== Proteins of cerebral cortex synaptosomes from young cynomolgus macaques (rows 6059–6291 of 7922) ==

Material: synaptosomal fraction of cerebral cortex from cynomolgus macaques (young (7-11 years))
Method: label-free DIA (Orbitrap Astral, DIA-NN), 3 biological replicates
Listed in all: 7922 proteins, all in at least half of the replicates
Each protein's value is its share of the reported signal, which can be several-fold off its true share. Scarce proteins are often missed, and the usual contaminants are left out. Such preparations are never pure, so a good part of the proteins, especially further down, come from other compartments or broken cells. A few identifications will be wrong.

Solute carrier family 7 member 4 (SLC7A4) [A0A2K5TND9] | 4.9 ppm
DNA-(apurinic or apyrimidinic site) lyase (NEIL2) [A0A2K5UKP9] | 4.9 ppm
Oxysterol-binding protein (OSBPL11) [G7NVZ4] | 4.9 ppm
Family with sequence similarity 234 member A (FAM234A) [G7Q019] | 4.8 ppm
SHH signaling and ciliogenesis regulator SDCCAG8 (SDCCAG8) [A0A2K5VT44] | 4.8 ppm
RWD domain-containing protein 2A (RWDD2A) [Q4R6P2] | 4.8 ppm
Potassium voltage-gated channel subfamily A regulatory beta subunit 3 (KCNAB3) [A0A2K5U6X0] | 4.8 ppm
Adaptor related protein complex 5 subunit sigma 1 (AP5S1) [G7PGV7] | 4.8 ppm
Alpha-(1,6)-fucosyltransferase (FUT8) [A0A2K5TRW1] | 4.8 ppm
Nibrin (NBN) [A0A7N9CS86] | 4.8 ppm
E3 ubiquitin-protein ligase (TRIP12) [A0A7N9CWS4] | 4.8 ppm
TOG domain-containing protein (A0A2K5UAH7) | 4.8 ppm
Centrosomal protein of 76 kDa (CEP76) [A0A2K5VU77] | 4.8 ppm
Cytochrome b5 reductase 4 (CYB5R4) [A0A2K5TRG2] | 4.8 ppm
Survival of motor neuron-related-splicing factor 30 (A0A2K5TZQ8) | 4.8 ppm
Macaca fascicularis brain cDNA clone: QtrA-15923, similar to human transcription elongation factor A (SII)-like 1 (TCEAL1), mRNA, RefSeq: NM_004780.1 (TCEAL1) [G7Q3C5] | 4.8 ppm
Transporter (SLC6A6) [A0A2K5WMS4] | 4.8 ppm
Mannosyltransferase (ALG12) [A0A2K5X123] | 4.8 ppm
RPTOR independent companion of MTOR complex 2 (RICTOR) [A0A2K5V3Z2] | 4.8 ppm
Peptide-methionine (R)-S-oxide reductase (MSRB3) [A0A2K5UWU1] | 4.8 ppm
Dol-P-Man:Man(5)GlcNAc(2)-PP-Dol alpha-1,3-mannosyltransferase (ALG3) [A0A2K5TUN7] | 4.8 ppm
Lymphocyte antigen 75 (LY75) [A0A2K5W1W8] | 4.8 ppm
A-kinase anchoring protein 13 (AKAP13) [A0A7N9D156] | 4.8 ppm
Tyrosine-protein phosphatase non-receptor type (PTPN6) [A0A2K5V7T8] | 4.8 ppm
Nexilin F-actin binding protein (NEXN) [A0A2K5TYD3] | 4.8 ppm
RAB11 family interacting protein 2 (RAB11FIP1) [A0A7N9DHM1] | 4.8 ppm
Delta(24)-sterol reductase (DHCR24) [Q60HC5] | 4.8 ppm, seen in 2 of 3
Histone deacetylase 2 (HDAC2) [A0A2K5TJ71] | 4.8 ppm
TUB like protein 4 (TULP4) [A0A2K5W5X2] | 4.8 ppm
ATP binding cassette subfamily A member 1 (ABCA1) [A0A2K5TYW7] | 4.8 ppm
Ubiquitin specific peptidase 54 (USP54) [A0A2K5U791] | 4.8 ppm
CobW C-terminal domain-containing protein (A0A7N9CTQ2) | 4.8 ppm
SKI3 subunit of superkiller complex (SKIC3) [A0A7N9IH26] | 4.8 ppm
PDZ domain containing 4 (PDZD4) [A0A2K5UXB6] | 4.8 ppm
Serpin family B member 8 (SERPINB8) [A0A2K5V7F4] | 4.8 ppm
Stabilin 1 (STAB1) [A0A2K5VS17] | 4.8 ppm
DNA polymerase subunit gamma-1 (POLG) [A0A2K5W0R5] | 4.8 ppm
NADP-dependent oxidoreductase domain-containing protein (A0A2K5VTH4) | 4.8 ppm
Mitochondrial tRNA-specific 2-thiouridylase 1 (TRMU) [A0A2K5WXH2] | 4.7 ppm
TBK1 binding protein 1 (TBKBP1) [A0A7N9CYH7] | 4.7 ppm
Rho guanine nucleotide exchange factor 40 (ARHGEF40) [A0A2K5UJU8] | 4.7 ppm
AP-5 complex subunit mu-1 (AP5M1) [Q4R6Q7] | 4.7 ppm
J domain-containing protein (DNAJC17) [A0A7N9D032] | 4.7 ppm
alpha-1,2-Mannosidase (MAN1C1) [A0A2K5WQ17] | 4.7 ppm
Family with sequence similarity 120C (FAM120C) [A0A2K5W2T6] | 4.7 ppm
Stearoyl-CoA desaturase 5 (SCD5) [A0A2K5W245] | 4.7 ppm
Leucine-rich repeat-containing protein 14 (LRRC14) [A0A2K5VAS4] | 4.7 ppm
D(1A) dopamine receptor (DRD1) [G7P6Y1] | 4.7 ppm
Ectodermal-neural cortex 1 (ENC1) [G7P7Q8] | 4.7 ppm
Signal transducer and activator of transcription (STAT2) [A0A2K5W5J5] | 4.7 ppm
Zinc finger RNA-binding protein (ZFR) [A0A2K5VD73] | 4.7 ppm
Nociceptin receptor (OPRL1) [G7PFG5] | 4.7 ppm
SURP and G-patch domain containing 2 (SUGP2) [A0A2K5X614] | 4.7 ppm
Platelet-derived growth factor receptor beta (PDGFRB) [A0A2K5TUT3] | 4.7 ppm
Mediator of DNA damage checkpoint protein 1 (MDC1) [A0A2K5WG36] | 4.7 ppm
Potassium voltage-gated channel interacting protein 1 (KCNIP1) [A0A2K5WEC4] | 4.7 ppm
Protein N-terminal glutamine amidohydrolase (NTAQ1) [A0A2K5VRW2] | 4.7 ppm
Mitochondrial translation release factor 1 (MTRF1) [A0A2K5WK37] | 4.7 ppm
Pleckstrin homology domain containing A7 (PLEKHA7) [A0A2K5TQZ3] | 4.7 ppm
Kelch like family member 42 (KLHL42) [A0A2K5U231] | 4.7 ppm
Ig-like domain-containing protein (A0A2K5TNE4) | 4.7 ppm
Wnt inhibitory factor 1 (WIF1) [A0A2K5WMG8] | 4.7 ppm
LIM domain-containing protein 1 (LIMD1) [A0A2K5UP29] | 4.7 ppm
F-box protein 30 (FBXO30) [G7P506] | 4.7 ppm
Tyrosine-protein phosphatase non-receptor type 12 (PTPN12) [A0A2K5USI9] | 4.7 ppm
Ring finger protein 149 (RNF149) [A0A2K5WK84] | 4.7 ppm
Baculoviral IAP repeat containing 6 (BIRC6) [A0A7N9CRP7] | 4.7 ppm
Receptor-interacting serine/threonine-protein kinase 2 (RIPK2) [A0A2K5UHV7] | 4.7 ppm
SOS Ras/Rho guanine nucleotide exchange factor 2 (SOS2) [A0A2K5U454] | 4.7 ppm
Sodium channel protein (SCN3A) [A0A2K5VS58] | 4.7 ppm
Protein phosphatase 1 regulatory subunit 1B (A0A2K5VVU4) | 4.7 ppm
Selectin P ligand (SELPLG) [A0A7N9CVJ8] | 4.7 ppm
Carnosine synthase 1 (CARNS1) [A0A2K5WSV5] | 4.7 ppm
Serine/threonine-protein phosphatase (PPP4C) [G7Q0W0] | 4.7 ppm
Diacylglycerol kinase (DGKH) [A0A2K5WKA5] | 4.7 ppm
Collagen type IX alpha 2 chain (COL9A2) [A0A2K5ULK5] | 4.7 ppm
Activating signal cointegrator 1 complex subunit 3 (RIGI) [A0A2K5VV50] | 4.7 ppm
ADAM metallopeptidase with thrombospondin type 1 motif 20 (ADAMTS20) [A0A2K5VIZ3] | 4.6 ppm
Protein IMPACT (A0A2K5WAV8) | 4.6 ppm
Solute carrier family 35 member E1 (SLC35E1) [A0A2K5WGQ4] | 4.6 ppm
Family with sequence similarity 184 member B (FAM184B) [A0A2K5W5Y5] | 4.6 ppm
Notchless protein homolog 1 (NLE1) [A0A2K5WIS1] | 4.6 ppm
DNA-binding protein SATB (SATB1) [A0A2K5VY58] | 4.6 ppm
Transcription initiation factor IIB (GTF2B) [Q4R3J5] | 4.6 ppm
Microtubule associated protein 9 (MAP9) [A0A2K5WL00] | 4.6 ppm
RNA polymerase II subunit A C-terminal domain phosphatase SSU72 (SSU72) [A0A2K5X3K9] | 4.6 ppm
Transmembrane protein 59 (TMEM59) [Q4R8C8] | 4.6 ppm
ST6 N-acetylgalactosaminide alpha-2,6-sialyltransferase 5 (ST6GALNAC5) [A0A2K5VWM2] | 4.6 ppm
protein-tyrosine-phosphatase (PTPRO) [A0A2K5U4E3] | 4.6 ppm
Cysteine rich hydrophobic domain 2 (CHIC2) [G7P5T7] | 4.6 ppm
alpha-1,6-mannosyl-glycoprotein 6-beta-N-acetylglucosaminyltransferase (MGAT5B) [A0A2K5WL55] | 4.6 ppm
Ubiquitin associated protein 2 (A0A7N9CBQ2) | 4.6 ppm
Sodium leak channel, non-selective (NALCN) [G7PVN4] | 4.6 ppm
Follistatin-related protein 1 (FSTL1) [Q9GKY0] | 4.6 ppm
Ras-related protein Rab (A0A7N9IC63) | 4.6 ppm
Thioredoxin domain containing 16 (TXNDC16) [A0A2K5TWQ7] | 4.6 ppm
CAS1 domain containing 1 (CASD1) [A0A2K5TX76] | 4.6 ppm
NPR2 like, GATOR1 complex subunit (NPRL2) [G7NXS3] | 4.6 ppm
Calponin (CNN1) [A0A2K5VKY0] | 4.6 ppm
Beta-2-glycoprotein 1 (A0A2K5VLR0) | 4.6 ppm, seen in 2 of 3
Kelch like family member 13 (KLHL13) [G7PS92] | 4.6 ppm
Atrophin 1 (ATN1) [A0A2K5TWX8] | 4.6 ppm
LARGE xylosyl- and glucuronyltransferase 1 (LARGE1) [G7PFA2] | 4.6 ppm
Ras association domain family member 5 (RASSF5) [A0A2K5VZD9] | 4.5 ppm
Transducin beta like 2 (TBL2) [A0A7N9I9G9] | 4.5 ppm
Pentatricopeptide repeat domain 1 (PTCD1) [A0A2K5WVI4] | 4.5 ppm
H/ACA ribonucleoprotein complex subunit (GAR1) [A0A2K5UJ98] | 4.5 ppm
F-actin-capping protein subunit alpha (CAPZA2) [A0A7N9CT73] | 4.5 ppm
Cadherin 22 (CDH22) [A0A2K5WXP9] | 4.5 ppm
Calmin (CLMN) [A0A2K5TS23] | 4.5 ppm
poly(A)-specific ribonuclease (CNOT8) [G7P6Q2] | 4.5 ppm
FAD dependent oxidoreductase domain containing 2 (FOXRED2) [A0A2K5WTA0] | 4.5 ppm
Lysosomal trafficking regulator (LYST) [A0A2K5VNK3] | 4.5 ppm
Zinc finger protein 511 (ZNF511) [A0A2K5VPA5] | 4.5 ppm
GRAM domain containing 4 (GRAMD4) [A0A7N9IF10] | 4.5 ppm
RALY RNA binding protein like (RALYL) [A0A7N9CPZ4] | 4.5 ppm
Interferon alpha/beta receptor 1 (IFNAR1) [A0A7N9D7J0] | 4.5 ppm
Ring finger protein 113A (RNF113A) [G7Q3K8] | 4.5 ppm
PDZ and LIM domain protein 3 (PDLIM3) [A0A2K5U1J5] | 4.5 ppm
ArfGAP with RhoGAP domain, ankyrin repeat and PH domain 2 (ARAP2) [A0A2K5WW77] | 4.5 ppm
Dual serine/threonine and tyrosine protein kinase (DSTYK) [G7NVD5] | 4.5 ppm
Leucine rich repeat containing 75A (LRRC75A) [A0A7N9D881] | 4.5 ppm
non-specific serine/threonine protein kinase (STK10) [A0A2K5U587] | 4.5 ppm
Tetraspanin (CD151) [A0A2K5WB08] | 4.5 ppm
Glypican 5 (GPC5) [A0A2K5VAP5] | 4.5 ppm
Translation initiation factor eIF2 assembly protein (CDC123) [Q2PG37] | 4.5 ppm
Multiple inositol polyphosphate phosphatase 1 (MINPP1) [A0A2K5U3B4] | 4.5 ppm
Ubiquitin carboxyl-terminal hydrolase (USP35) [A0A2K5U812] | 4.5 ppm
Junction plakoglobin (JUP) [A0A2K5WF07] | 4.5 ppm
FHF complex subunit HOOK interacting protein 2B (FHIP2B) [A0A2K5VVP7] | 4.5 ppm
Zinc finger matrin-type 3 (ZMAT3) [A0A2K5UI91] | 4.5 ppm
Sorting nexin 8 (SNX8) [A0A2K5UMV3] | 4.5 ppm
Glycosyltransferase 8 domain-containing protein 1 (GLT8D1) [A0A7N9CZW4] | 4.5 ppm
ATP-dependent RNA helicase DHX29 (DHX29) [A0A2K5WBM7] | 4.5 ppm
Bridge-like lipid transfer protein family member 2 (BLTP2) [A0A2K5TTH4] | 4.5 ppm
BLOC-3 complex member HPS1 (HPS1) [Q60HF3] | 4.5 ppm
BRCA1 associated ATM activator 1 (BRAT1) [A0A2K5X7B2] | 4.5 ppm
Caspase recruitment domain family member 19 (CARD19) [A0A2K5W3A2] | 4.5 ppm
O-acyl-ADP-ribose deacylase 1 (OARD1) [A0A2K5WYQ3] | 4.4 ppm
Fibrillin 1 (FBN1) [A0A2K5X2S8] | 4.4 ppm
Chromosome 7 open reading frame 25 (C7orf25) [A0A2K5UKP3] | 4.4 ppm
MutL homolog 1 (MLH1) [A0A2K5UB34] | 4.4 ppm
RCC1 and BTB domain containing protein 2 (RCBTB2) [G7PVE3] | 4.4 ppm
Neurogenic locus notch homolog protein 1 (NOTCH1) [A0A2K5X9A0] | 4.4 ppm
Zinc finger protein 512 (ZNF512) [Q95JV5] | 4.4 ppm, seen in 2 of 3
2-(3-amino-3-carboxypropyl)histidine synthase subunit 1 (DPH1) [A0A7N9CIM9] | 4.4 ppm
Phosphatidylinositol-glycan-specific phospholipase D (GPLD1) [A0A2K5VUF7] | 4.4 ppm
Fibrinogen alpha chain (A0A2K5VSR8) | 4.4 ppm, seen in 2 of 3
Solute carrier family 25 member 53 (SLC25A53) [A0A7N9CVE3] | 4.4 ppm
Tensin 2 (TNS2) [A0A7N9CVR7] | 4.4 ppm
Methylated-DNA--protein-cysteine methyltransferase (MGMT) [G7PEI1] | 4.4 ppm
Coiled-coil domain containing 88B (A0A2K5UQ78) | 4.4 ppm
G protein-coupled receptor kinase (GRK5) [A0A2K5X7B6] | 4.4 ppm
E3 ubiquitin-protein ligase RNF220 (RNF220) [Q8HXD5] | 4.4 ppm
Family with sequence similarity 107 member B (FAM107B) [I7GL02] | 4.4 ppm
mRNA m(6)A methyltransferase (METTL3) [G7P9P3] | 4.4 ppm
ODAD1 central coiled coil region domain-containing protein (A0A2K5TSU7) | 4.4 ppm
Dopamine beta-hydroxylase (DBH) [A0A2K5WW80] | 4.4 ppm
E3 ubiquitin-protein ligase (DTX3L) [A0A2K5UTM6] | 4.4 ppm
Major facilitator superfamily domain containing 8 (MFSD8) [A0A2K5VB08] | 4.4 ppm
Solute carrier family 35 member C1 (SLC35C1) [A0A7N9DCB1] | 4.4 ppm
Unconventional myosin-X (A0A2K5VRV0) | 4.4 ppm
LEM domain containing 3 (LEMD3) [A0A2K5VT79] | 4.4 ppm
Signal transducer and activator of transcription (STAT5A) [A0A2K5V2B8] | 4.4 ppm
DNA-directed RNA polymerase II subunit E (POLR2E) [G7PYA0] | 4.4 ppm
Tapasin (TAPBP) [A0A2K5U9W2] | 4.4 ppm
receptor protein-tyrosine kinase (EPHA6) [A0A2K5U305] | 4.4 ppm
Tripartite motif containing 37 (TRIM37) [A0A2K5WLJ5] | 4.4 ppm
R3H domain and coiled-coil containing 1 (R3HCC1) [A0A2K5V570] | 4.4 ppm
E3 ubiquitin-protein ligase (RNF157) [A0A7N9IA45] | 4.4 ppm
UPF3B regulator of nonsense mediated mRNA decay (UPF3B) [A0A2K5VTM6] | 4.4 ppm
Coiled-coil serine rich protein 1 (CCSER1) [A0A2K5V547] | 4.4 ppm
alpha-1,6-mannosyl-glycoprotein 6-beta-N-acetylglucosaminyltransferase (MGAT5) [G7PN39] | 4.4 ppm
B-TFIID TATA-box binding protein associated factor 1 (BTAF1) [A0A2K5VRB0] | 4.4 ppm
Transient receptor potential cation channel subfamily M member 1 (TRPM1) [A0A2K5WAS5] | 4.4 ppm
Ankyrin repeat domain containing 50 (ANKRD50) [G7P687] | 4.4 ppm
Endoribonuclease LACTB2 (LACTB2) [G7PC06] | 4.4 ppm
Transporter (SLC6A4) [A0A2K5W6C5] | 4.4 ppm
tRNA-t(6)A37 methylthiotransferase (CDKAL1) [A0A2K5V9T0] | 4.4 ppm, seen in 2 of 3
GRAM domain containing 2B (GRAMD2B) [A0A2K5VK13] | 4.4 ppm
Tuftelin 1 (TUFT1) [A0A2K5TJE7] | 4.4 ppm
Matrilin 4 (MATN4) [A0A7N9ID48] | 4.3 ppm
Arrestin domain containing 1 (ARRDC1) [A0A7N9IAB9] | 4.3 ppm
DnaJ heat shock protein family (Hsp40) member C9 (DNAJC9) [A0A2K5W0X7] | 4.3 ppm
Anoctamin (ANO3) [A0A2K5V2T9] | 4.3 ppm
Neuroblastoma suppressor of tumorigenicity 1 (NBL1) [A0A7N9CWH8] | 4.3 ppm
Inhibitor of nuclear factor kappa-B kinase subunit alpha (CHUK) [G7PDQ9] | 4.3 ppm
Unc-13 homolog B (UNC13B) [A0A2K5WA14] | 4.3 ppm
Patatin like phospholipase domain containing 4 (PNPLA4) [G7Q263] | 4.3 ppm
Mitochondrial glutathione transporter SLC25A40 (SLC25A40) [A0A2K5WGN4] | 4.3 ppm
Nicotinate phosphoribosyltransferase (NAPRT) [A0A2K5X066] | 4.3 ppm
Diphthine--ammonia ligase (DPH6) [G7PAQ2] | 4.3 ppm
Hexosyltransferase (CHPF2) [A0A2K5WQY9] | 4.3 ppm
EPS8 like 2 (EPS8L2) [A0A2K5VHT1] | 4.3 ppm
5'-AMP-activated protein kinase subunit beta-1 (PRKAB1) [G7PIT4] | 4.3 ppm
Protein Churchill (CHURC1) [A0A2K5WSH3] | 4.3 ppm
SWI/SNF related, matrix associated, actin dependent regulator of chromatin, subfamily d, member 1 (SMARCD1) [A0A2K5X7U0] | 4.3 ppm
Glycine receptor alpha 3 (GLRA3) [A0A2K5WH44] | 4.3 ppm
CDK5 regulatory subunit associated protein 1 (CDK5RAP1) [A0A2K5TL05] | 4.3 ppm
MAPK activated protein kinase 5 (MAPKAPK5) [A0A2K5WJG8] | 4.3 ppm
Cytoplasmic dynein 2 heavy chain 1 (DYNC2H1) [A0A2K5TLY8] | 4.3 ppm
PBX homeobox interacting protein 1 (A0A2K5WY42) | 4.3 ppm
Zinc finger CCHC domain-containing protein 17 (ZCCHC17) [Q95KF9] | 4.3 ppm
Collagen beta(1-O)galactosyltransferase 2 (COLGALT2) [A0A7N9CJM5] | 4.3 ppm
Galactosylgalactosylxylosylprotein 3-beta-glucuronosyltransferase (B3GAT1) [A0A2K5U331] | 4.3 ppm
Kelch like family member 2 (KLHL2) [A0A2K5WWN5] | 4.3 ppm, seen in 2 of 3
Alpha-1B adrenergic receptor (ADRA1B) [A0A2K5VRK3] | 4.3 ppm
Prostaglandin G/H synthase 2 (PTGS2) [A0A2K5UM97] | 4.3 ppm
Rho-related GTP-binding protein RhoE (RND3) [G7PKK2] | 4.3 ppm
V-set and transmembrane domain containing 2A (VSTM2A) [A0A2K5X122] | 4.3 ppm
Cytochrome c (A0A2K5UK74) | 4.3 ppm
Family with sequence similarity 98 member C (FAM98C) [A0A7N9IBV0] | 4.3 ppm
ADAM metallopeptidase domain 15 (ADAM15) [A0A2K5VK55] | 4.3 ppm
Carbohydrate sulfotransferase (CHST10) [G7PMT7] | 4.3 ppm
RNA helicase (DDX20) [A0A2K5UXN8] | 4.3 ppm
Tetratricopeptide repeat, ankyrin repeat and coiled-coil containing 1 (TANC1) [A0A2K5W0Q4] | 4.3 ppm
F-box and WD repeat domain containing 2 (FBXW2) [A0A2K5X3L1] | 4.3 ppm
Protein arginine N-methyltransferase (PRMT7) [A0A2K5X8F8] | 4.2 ppm
Rho GTPase-activating protein 22 (A0A2K5U975) | 4.2 ppm
Semaphorin 6D (SEMA6D) [A0A2K5WSJ5] | 4.2 ppm
AP-5 complex subunit beta-1 (AP5B1) [A0A2K5UX99] | 4.2 ppm
Zinc transporter ZIP11 (SLC39A11) [A0A7N9DA12] | 4.2 ppm
Sorting nexin 29 (SNX29) [A0A7N9DCZ3] | 4.2 ppm
Caprin family member 2 (CAPRIN2) [A0A2K5UJU5] | 4.2 ppm
Coiled-coil domain containing 32 (CCDC32) [A0A2K5V1R3] | 4.2 ppm
Solute carrier organic anion transporter family member (SLCO2A1) [A0A2K5VDF3] | 4.2 ppm
SH3 domain-binding protein 5 (SH3BP5) [A0A7N9D552] | 4.2 ppm
Phosphatidate cytidylyltransferase, mitochondrial (TAMM41) [A0A2K5U470] | 4.2 ppm
Splicing factor 3b subunit 4 (SF3B4) [G7NTS0] | 4.2 ppm
FRY like transcription coactivator (FRYL) [A0A2K5WH43] | 4.2 ppm
Nucleoside diphosphate kinase homolog 7 (NME7) [A0A2K5X5S7] | 4.2 ppm
Mucolipin-1 (MCOLN1) [Q60HE8] | 4.2 ppm, seen in 2 of 3
RNA polymerase II-associated factor 1 homolog (PAF1) [G7PXJ4] | 4.2 ppm